Drosophila melanogaster Rtn4ip1 – NAD(P)H oxidoreductase RTN4IP1, mitochondrial

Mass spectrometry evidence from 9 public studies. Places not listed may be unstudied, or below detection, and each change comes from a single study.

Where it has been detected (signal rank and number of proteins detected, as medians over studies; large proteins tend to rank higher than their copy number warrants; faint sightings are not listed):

- flight muscle [rank 1200 of 2200 (1 study)]
- testis [rank 2600 of 5700 (1 study)]
- S2R+ cells [rank 2500 of 4200 (1 study)]
- head [rank 2800 of 5300 (3 studies, 1400 to 2900)]
- prepupa [rank 4000 of 6900 (1 study)]

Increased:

- dissected guts of adult male Drosophila melanogaster | P. entomophila infection (16 h) vs uninfected | 1.7-fold (n=5)
- dissected guts of adult female Drosophila melanogaster | P. entomophila infection (16 h) vs uninfected | 1.6-fold (n=5)

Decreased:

- indirect flight muscles of adult Drosophila melanogaster | salm knockdown vs wild type | 3.9-fold (n=2)

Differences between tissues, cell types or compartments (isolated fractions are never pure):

- Drosophila melanogaster | jump muscle vs flight muscle | 7.3-fold lower (n=2)